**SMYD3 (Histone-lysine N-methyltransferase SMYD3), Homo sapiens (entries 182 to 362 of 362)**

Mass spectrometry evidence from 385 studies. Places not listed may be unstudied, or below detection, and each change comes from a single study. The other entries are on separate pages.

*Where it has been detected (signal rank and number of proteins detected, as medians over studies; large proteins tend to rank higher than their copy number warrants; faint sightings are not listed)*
- germinal vesicle oocytes [#3900 of 6000 (1 study)]
- JJN-3 cells [#4700 of 8400 (1 study)]
- Calu-3 cells (Homo sapiens with Severe acute respiratory syndrome coronavirus 2) [#4400 of 7500 (2 studies, 4200 to 4700)]
- luminal progenitor cells [#3900 of 5800 (1 study)]
- induced pluripotent stem cells [#4500 of 7900 (9 studies, middle half 4400 to 4800)]
- fibroblasts (Homo sapiens with Murine respirovirus) [#4400 of 7300 (1 study)]
- granulosa cells [#3900 of 5700 (1 study)]
- colorectal cancer organoids [#4100 of 6300 (2 studies, 3900 to 4300)]
- SKM-1 cells [#4000 of 6000 (1 study)]
- NCI-H929 cells [#4800 of 8500 (1 study)]
- KM12L4a cells [#3900 of 5600 (1 study)]
- iPSC-derived astrocytes (Homo sapiens with JC polyomavirus) [#4500 of 7600 (1 study)]
- SK-MEL-28 cells [#5400 of 11000 (1 study)]
- HaCaT cells [#4900 of 9000 (2 studies, 4000 to 5800)]
- cultured adipocytes [#4000 of 6000 (1 study)]
- SK-MEL-2 cells [#4200 of 6600 (1 study)]
- MD55A3 cells [#4600 of 7700 (1 study)]
- glioma stem cells [#4900 of 8500 (2 studies, 3800 to 6000)]
- trophectoderm-like cells [#4900 of 8600 (1 study)]
- KM12 cells [#4400 of 6700 (1 study)]
- SKOV3-IP1 cells [#4200 of 6300 (1 study)]
- iPSC-derived astrocytes [#4400 of 6800 (2 studies, 4100 to 4800)]
- SW1463 cells [#5000 of 8600 (1 study)]
- DAOY cells [#4500 of 7000 (1 study)]
- jejunal enteroids [#4400 of 6700 (1 study)]
- hippocampal graft (Homo sapiens with Mus musculus) [#4700 of 7600 (1 study)]
- A375 cells [#4800 of 8000 (4 studies, 4100 to 5600)]
- MRC-5 cells (Homo sapiens with Simian adenovirus Y25 with Severe acute respiratory syndrome coronavirus 2) [#4100 of 5900 (1 study)]
- embryonic stem cells [#4800 of 8100 (4 studies, 4000 to 5000)]
- BLM cells [#4700 of 7700 (1 study)]
- WM239A cells [#4600 of 7200 (1 study)]
- BE(2)-C cells [#4600 of 7400 (1 study)]
- urothelial cells (Homo sapiens with BK polyomavirus) [#4700 of 7500 (1 study)]
- RKO cells [#4700 of 7400 (1 study)]
- peripheral blood mononuclear cells [#4300 of 6300 (1 study)]
- fibroblasts (Homo sapiens with Human betaherpesvirus 5) [#4500 of 6900 (1 study)]
- A431 cells [#4800 of 7900 (1 study)]
- urothelial cells [#4700 of 7500 (1 study)]
- neural stem cells [#5000 of 8400 (2 studies, 4700 to 5300)]
- HFFF2 cells (Homo sapiens with Human betaherpesvirus 5) [#4500 of 6800 (1 study)]
- HPAC cells [#4300 of 6100 (1 study)]
- A-498 cells [#4700 of 7400 (1 study)]
- HT-1080 cells [#5200 of 8900 (1 study)]
- Huh7 cells [#5000 of 8200 (5 studies, 3600 to 5900)]
- exocrine pancreas [#4500 of 6700 (1 study)]
- H460 cells [#4500 of 6500 (1 study)]
- breast tumor [#4500 of 6700 (1 study)]
- leukemic stem/progenitor cells [#4900 of 7800 (1 study)]
- SNU-423 cells [#4500 of 6600 (1 study)]
- A549-ACE2 cells (Homo sapiens with Severe acute respiratory syndrome coronavirus 2) [#4400 of 6300 (1 study)]
- ovarian tumor [#5200 of 8900 (1 study)]
- placenta barrier model [#4700 of 7200 (1 study)]
- A549 cells (Homo sapiens with Influenza A virus) [#5200 of 8800 (2 studies, 4700 to 5700)]
- foreskin fibroblasts [#5200 of 8800 (1 study)]
- Flp-In T-REx 293 cells [#5100 of 8300 (1 study)]
- HFFF2 cells [#4600 of 6700 (1 study)]
- LP-1 cells [#5000 of 8100 (1 study)]
- articular chondrocytes [#4700 of 7200 (1 study)]
- lung [#5500 of 9800 (2 studies, 4400 to 6600)]
- COR-L24 cells [#5100 of 8500 (1 study)]
- SW1990 cells [#4700 of 7000 (1 study)]
- cholangiocytes [#4900 of 7500 (1 study)]
- 293T cells (Homo sapiens with Severe acute respiratory syndrome coronavirus 2) [#5000 of 7600 (1 study)]
- 293T cells [#5000 of 7600 (1 study)]
- LNCaP AI cells [#4700 of 6700 (1 study)]
- HFFF-TERT fibroblasts (Homo sapiens with human cytomegalovirus) [#4900 of 7300 (1 study)]
- SEM cells [#5300 of 8100 (1 study)]
- Merkel cell carcinoma xenograft tumor (Homo sapiens with Mus musculus) [#6000 of 11000 (1 study)]
- PANC-1 cells [#5300 of 8200 (2 studies, 5200 to 5400)]
- MEG-01 cells [#5000 of 7400 (1 study)]
- HEK293 Flp-In cells [#5400 of 8400 (1 study)]
- cancer cell lines [#5100 of 7300 (1 study)]
- mesenchymal stem cells [#5200 of 7500 (1 study)]
- MDA-MB-468 cells [#6300 of 11000 (1 study)]
- colorectal tumor [#6500 of 10000 (1 study)]

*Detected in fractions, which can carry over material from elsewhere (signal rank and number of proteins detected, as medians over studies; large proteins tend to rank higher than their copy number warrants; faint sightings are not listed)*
- PC-3 cells, extracellular vesicles [#1100 of 3600 (1 study)]
- IMR-90 cells, insoluble fraction [#2100 of 7300 (1 study)]

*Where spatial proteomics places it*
- cytosol [SGBS adipocytes]

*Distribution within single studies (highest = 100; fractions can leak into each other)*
- HCC1569 cells 100, HCC1187 cells 85, MCF7 cells 73, BT-549 cells 63, down to SK-BR-3 cells 29
- MDA-MB-157 cells 100, HCC1143 cells 76, BT-20 cells 74, CAL-51 cells 73, down to SUM149PT cells 55
- HCC1599 cells 100, MDA-MB-231 cells 63, HCC2157 cells 62, SUM185PE cells 56, down to MDA-MB-468 cells 30
- KARPAS-45 cells 100, A3 cells 91, Jurkat cells 81, ALL-SIL cells 80, down to COG-LL-394h cells 40
- TT cells 100, COR-L24 cells 36, SU.86.86 cells 13, KYSE-270 cells 8
- PH5CH hepatocytes 100, HuH-1 cells 52, Hep3B cells 48, HLE cells 46, down to SNU-387 cells 17
- Jurkat cells 100, MCF7 cells 58, K562 cells 54, SK-MEL-2 cells 53, down to NCI-H2030 cells 20
- MIA PaCa-2 cells 100, Panc 10.05 cells 68, HPAC cells 35, PANC-1 cells 34, down to AsPC-1 cells 17
- PH5CH cells 100, PH5CM-LTb1 cells 74, PH5CH-LTm cells 67, HuH-1 cells 53, down to SNU-387 cells 17
- NOMO-1 cells 100, K562 cells 83, MOLM-16 cells 31

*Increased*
- human 22Rv1 prostate cancer cells vs human RWPE-1 benign prostate epithelial cells | 22Rv1 prostate cancer cells vs benign RWPE-1 cells, both in MEM | 2.5-fold (n=3)
- human A1847 ovarian cancer cells | dBET6-resistant vs parental | 2.5-fold (n=4)
- human Calu-3 cells | SARS-CoV-2 infection (24 h) vs mock | 1.3-fold (n=3)
- human pluripotent stem cell-derived cardiac organoids (DM-matured) with corrected DSP gene | INCB054329 vs vehicle in DSP-corrected organoids | 1.7-fold (n=4)
- adipocytes differentiated in culture from stromal vascular fraction cells of human subcutaneous adipose tissue | rosiglitazone vs solvent control | 1.7-fold (n=7)
- embryoid bodies differentiated from human H9 embryonic stem cells vs human H9 embryonic stem cells | embryoid body differentiation vs undifferentiated stem cells | 1.6-fold (n=3)
- patient-derived GNS166 glioma stem cells cultured as adherent neural stem cell cultures | 5 µM FRB56 vs untreated | 1.7-fold (n=4)
- H9 human embryonic stem cells differentiating into induced neurons by NGN2 induction | day 6 vs day 0 of neuronal differentiation | 1.6-fold (n=2)
- H9 human embryonic stem cells differentiating into induced neurons by NGN2 induction | day 8 vs day 0 of neuronal differentiation | 1.7-fold (n=2)
- H9 human embryonic stem cells differentiating into induced neurons by NGN2 induction | day 10 vs day 0 of neuronal differentiation | 1.9-fold (n=2)
- H9 human embryonic stem cells differentiating into induced neurons by NGN2 induction | day 12 vs day 0 of neuronal differentiation | 1.8-fold (n=2)
- human iPSC-derived cells carrying doxycycline-inducible NGN2, cultured feeder-free | day 7 of neuronal induction vs undifferentiated iPSCs | 2.4-fold (n=3)
- human iPSC-derived cells carrying doxycycline-inducible NGN2, cultured feeder-free | day 14 of neuronal induction vs undifferentiated iPSCs | 2.9-fold (n=3)
- human induced pluripotent stem cells 201B7 vs human dermal fibroblasts HDF1388 in culture | iPSC 201B7 vs parental dermal fibroblasts | 1.6-fold (n=3)
- human KOLF2.1J iPSCs differentiated into neurons in culture | day 10 of neuronal differentiation vs undifferentiated iPSCs | 1.6-fold (n=5)
- human KOLF2.1J iPSCs differentiated into neurons in culture | day 14 of neuronal differentiation vs undifferentiated iPSCs | 1.7-fold (n=5)
- human KOLF2.1J iPSCs differentiated into neurons in culture | day 21 of neuronal differentiation vs undifferentiated iPSCs | 1.8-fold (n=5)
- human KOLF2.1J iPSCs differentiated into neurons in culture | day 28 of neuronal differentiation vs undifferentiated iPSCs | 1.5-fold (n=5)
- human NGN3-inducible iPSC-derived neurons (NGN3m line) differentiated in culture | day 3 vs day 0 of doxycycline-induced NGN3 differentiation | 1.9-fold (n=3)
- human NGN3-inducible iPSC-derived neurons (NGN3m line) differentiated in culture | day 5 vs day 0 of doxycycline-induced NGN3 differentiation | 1.6-fold (n=3)
- human LNCaP prostate cancer cells vs human RWPE-1 benign prostate epithelial cells | LNCaP prostate cancer cells vs benign RWPE-1 cells, both in MEM | 2-fold (n=3)
- human LUHMES cells differentiated towards neurons in culture | day 15 of differentiation vs day 0, wild type | 1.9-fold (n=3)
- human MCF7 breast cancer cells | long-term estrogen-deprived (LTED) vs parental, both serum-starved and unstimulated | 1.6-fold (n=3)
- human MCF7 breast cancer cells | long-term estrogen-deprived (LTED) cells in their own estrogen-free medium vs parental cells in normal medium | 1.9-fold (n=3)
- human MCF7 breast cancer cells | long-term estrogen deprivation vs parental regular medium | 1.7-fold (n=3)
- primary human myotubes differentiated in culture from skeletal muscle myoblasts in serum-free medium | IGF1 supplementation vs none, day 8 of differentiation | 1.7-fold (n=4)
- human PC3 prostate cancer cells vs human RWPE-1 benign prostate epithelial cells | PC3 prostate cancer cells vs benign RWPE-1 cells, both in MEM | 3.6-fold (n=3)
- human pluripotent stem cells differentiating into cerebral organoids | 4 days vs 0 min of differentiation | 1.4-fold (n=4)
- human pluripotent stem cells differentiating into cerebral organoids | 8 days vs 0 min of differentiation | 1.6-fold (n=4)
- PMA-differentiated human THP-1 macrophages | MVA infection with cytosine arabinoside (12 h) vs mock-infected (12 h) | 1.3-fold (n=2)
- human naive pluripotent stem cells differentiated in 2D culture toward trophectoderm | 2% DMSO vs N2B27 medium without DMSO | 1.8-fold

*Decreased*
- migrasomes purified from human 786-O renal carcinoma cells | ITM2B knockdown vs control | 1.7-fold (n=3)
- human A375 melanoma cells | CR-1-31-B (10 nM, 36 h) vs DMSO | 4-fold (n=4)
- human A549 cells | PR8 wild-type influenza A virus infection vs mock | quantified only in mock (n=6)
- human ASC/TERT1 adipose-derived mesenchymal stem cells carrying an empty vector | osteogenic induction for 14 days vs growth medium (day 0), mock control cells | 1.7-fold (n=3)
- human ASC/TERT1 adipose-derived mesenchymal stem cells carrying a control shRNA vector | osteogenic induction for 14 days vs growth medium (day 0), control shRNA cells | 2.4-fold (n=3)
- chromatin fraction of human BLaER1 cells | 24 h after induction vs uninduced, both DMSO vehicle | 1.6-fold (n=3)
- human Calu-3 lung adenocarcinoma cells | ancestral SARS-CoV-2 (7 days) vs UV-inactivated ancestral virus | 1.4-fold (n=3)
- human Calu-3 lung adenocarcinoma cells | ancestral SARS-CoV-2 (7 days) vs not infected | 1.3-fold (n=3)
- human Calu-3 lung adenocarcinoma cells | alpha variant SARS-CoV-2 (7 days) vs not infected | 1.5-fold (n=3)
- differentiated epithelial cells of human colon organoids grown in vitro vs stem cells of human colon organoids grown in vitro | differentiated cells vs stem cells | 1.8-fold (n=3)
- primary human coronary artery endothelial cells cultured for 7 days | 1% O2 vs 20% O2 for 7 days | quantified only in 20% O2 (n=5)
- CT5-3hTERT cancer-associated fibroblast spheroids | everolimus vs DMSO | 1.7-fold (n=3)
- CT5-3hTERT cancer-associated fibroblast spheroids | omipalisib vs DMSO | 1.7-fold (n=3)
- cultured human cells | FBL knockdown vs scrambled control, 96 h | 1.4-fold (n=3)
- cultured human cells | STM METTL3 inhibitor vs DMSO | 1.6-fold (n=4)
- human HCT116 colorectal cancer cells | CSC-enriched spheroids in serum-free 3D culture vs adherent parental cells in serum-containing medium | quantified only in parental adherent (n=3)
- human HEK293 cells | BI03058451 (1 µM, 24 h) vs DMSO | 1.4-fold (n=3)
- human HEK293 cells | cycloheximide (100 µg/ml, 24 h) vs DMSO | 1.3-fold (n=3)
- human HEK293 cells | CC-885 (1 µM, 24 h) vs DMSO | 1.4-fold (n=3)
- human HEK293 wild-type cells | hypoxia (1% O2, 1 week) vs normoxia (21% O2) | 1.9-fold (n=3)
- human HEK293T cells | chronic heat stress 39 °C for 1 day vs 37 °C, wild type | 1.5-fold (n=3)
- human HEK293T cells | NDUFB3 knockout vs wild type | 1.6-fold (n=3)
- human HFF-1 foreskin fibroblasts | HCMV infection (72 h) vs mock, in wild-type cells | 1.8-fold (n=4)
- human HFF-1 foreskin fibroblasts | HCMV infection (72 h) vs mock, in ZAP knockout cells | 1.8-fold (n=4)
- human HMC3 microglial cells | narciclasine (24 h) vs DMSO | 1.8-fold (n=3)
- human HMC3 microglial cells | Torin2 (24 h) vs DMSO | 2.3-fold (n=3)
- human induced pluripotent stem cells differentiated into keratinocytes in culture | day 17 of differentiation vs day 0 | 1.6-fold (n=5)
- human Ff-I01 iPSCs differentiated into hepatocyte-like cells in 2D culture | day 7 of differentiation vs day 0 iPSCs | 2-fold (n=3)
- human Ff-I01 iPSCs differentiated into hepatocyte-like cells in 2D culture | day 9 of differentiation vs day 0 iPSCs | 2-fold (n=3)
- human Ff-I01 iPSCs differentiated into hepatocyte-like cells in 2D culture | day 11 of differentiation vs day 0 iPSCs | 2.2-fold (n=3)
- human Ff-I01 iPSCs differentiated into hepatocyte-like cells in 2D culture | day 13 of differentiation vs day 0 iPSCs | 2.6-fold (n=3); this study has 2 more such comparisons
- human jejunal enteroids derived from adult stem cells | basal-out suspension culture vs Matrigel culture, both in differentiation medium for 6 days | 3.5-fold (n=4)
- human jejunal enteroids derived from adult stem cells | apical-out suspension culture vs Matrigel culture, both in differentiation medium for 6 days | 4.4-fold (n=4)
- human JeKo-1 mantle cell lymphoma cells with CRISPR activation | CTL019 CAR-T cells (3 days) vs no CAR-T cells, non-targeting control | 1.8-fold (n=3)
- human JMSU1 bladder cancer cells | erdafitinib-resistant vs parental | 2-fold (n=3)
- human KM-12 colorectal cancer cells | 100 nM CG-428 (2 h) vs DMSO | 1.8-fold (n=3)
- human LNCaP cells grown in charcoal-stripped serum medium | 10 nM R1881 vs ethanol vehicle | 1.6-fold (n=3)
- human MDA-MB-231 breast cancer cells | palbociclib (7 days) vs DMSO, in serum-containing medium | 1.3-fold (n=2)
- serum-free culture medium of human MDA-MB-231 breast cancer cells | palbociclib (7 days) vs DMSO | 1.4-fold (n=3)
- human MDA-MB-231 triple-negative breast cancer cells | radioresistant vs parental (radiosensitive) | 2.9-fold (n=3)
- primary human myotubes differentiated in culture from skeletal muscle myoblasts in serum-free medium | day 10 vs day 1 of differentiation, without IGF1 | 2-fold (n=4)
- human OMM2.5 uveal melanoma cells expressing Cas9 with a doxycycline-inducible CDS2 sgRNA | doxycycline-induced CDS2 knockout vs DMSO vehicle | 1.3-fold (n=3)
- pancreatic cells differentiated in vitro from human embryonic stem cell line HUES8 | day 59 duct-like organoids vs day 13 pancreatic progenitors | 1.6-fold (n=3)
- human PaTu-8902 pancreatic cancer cells | 5 uM brequinar (24 h) vs DMSO | 1.5-fold (n=3)
- human PaTu-8902 pancreatic cancer cells | 500 nM brequinar (7 days) vs DMSO | 2.2-fold (n=3)
- human PaTu-8902 pancreatic cancer cells | 5 uM brequinar (7 days) vs DMSO | 3.4-fold (n=3)
- human SEM B-cell acute lymphoblastic leukemia cells carrying an auxin-inducible degron on CTCF | CTCF degradation by IAA (12 h) vs untreated | 1.3-fold (n=3)
- human SEM B-cell acute lymphoblastic leukemia cells carrying an auxin-inducible degron on CTCF | CTCF degradation by IAA (24 h) vs untreated | 1.7-fold (n=3)
- human SEM B-cell acute lymphoblastic leukemia cells carrying an auxin-inducible degron on CTCF | CTCF degradation by IAA (48 h) vs untreated | 2.8-fold (n=3)
- human SH-SY5Y neuroblastoma cells | differentiated vs undifferentiated, wild type | 1.6-fold (n=3)
- human SH-SY5Y neuroblastoma cells | FT671 vs DMSO, undifferentiated | 2.3-fold (n=3)
- human SKOV3-IP1 ovarian cancer cells | 500 nM decitabine vs untreated | 2.3-fold (n=3)
- human SW1222 colorectal cancer cells | acidic pH 6.4 vs pH 7.4, both in hypoxia | 1.6-fold (n=3)
- tissue-engineered human veins | reconditioning with whole blood vs decellularized | 1.8-fold (n=15)
- human WERI-RB1 retinoblastoma cells | etoposide-resistant WERI-ETOR vs parental WERI-RB1 | 1.9-fold (n=5)

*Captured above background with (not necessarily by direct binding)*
- Strep affinity pull-downs from human HEK293T cells | TwinStrep-AMPK alpha1 pull-down vs vector control pull-down | 3.8-fold (n=3)

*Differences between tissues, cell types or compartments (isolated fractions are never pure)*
- Homo sapiens CD4+ T cells | nucleus vs cytosol, resting cells | 3.6-fold lower (n=3)
- Homo sapiens CD4+ T cells | membrane/organelle fraction vs cytosol, resting cells | 2.5-fold lower (n=3)
- laser-microdissected epithelial cells from human fallopian tube lesions and high-grade serous carcinoma | FOXJ1-positive vs FOXJ1-negative epithelium | 1.7-fold higher (n=25)
- human HEK293T cells expressing cleavable epitope-tagged SEC61b | microsomes vs cell lysate | 1.4-fold lower (n=3)
- Homo sapiens | HepG2 cells vs PH5CH hepatocytes | 2.8-fold lower (n=3)
- Homo sapiens | HLE cells vs PH5CH hepatocytes | 2.1-fold lower (n=3)